GNAI3, G protein subunit alpha i3 in Chlorocebus sabaeus [A0A0D9S6I8]

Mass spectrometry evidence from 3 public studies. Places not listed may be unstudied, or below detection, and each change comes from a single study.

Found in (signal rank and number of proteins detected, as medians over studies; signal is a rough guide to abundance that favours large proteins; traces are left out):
  COS-7 cells | no. 500 of 7900 (1 study)
  Vero E6 cells | no. 1800 of 6100 (1 study)
  Vero E6 cells (Chlorocebus sabaeus with Severe acute respiratory syndrome coronavirus 2) | no. 1900 of 5300 (2 studies, 1700 to 2200)